## UPF0764 protein C16orf89 homolog (Q3UST5), Mus musculus

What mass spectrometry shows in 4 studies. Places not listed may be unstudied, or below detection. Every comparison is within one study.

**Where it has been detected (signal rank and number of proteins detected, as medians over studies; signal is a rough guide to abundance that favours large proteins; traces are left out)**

cerebrospinal fluid [#730 of 1900 (1 study)]
blood plasma [#1500 of 2400 (1 study)]

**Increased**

secreted proteins in conditioned medium of mouse prostate organoids carrying a doxycycline-inducible ERG vector | doxycycline-induced ERG expression vs untreated | quantified only in ERG doxycycline (n=4)

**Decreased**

secreted proteins in concentrated culture supernatant of mouse 9091 pancreatic cancer cells | trametinib plus nintedanib (3 days) vs untreated | 3.3× (n=3)
secreted proteins in concentrated culture supernatant of mouse 9091 pancreatic cancer cells | trametinib plus nintedanib (7 days) vs untreated | 1.9× (n=3)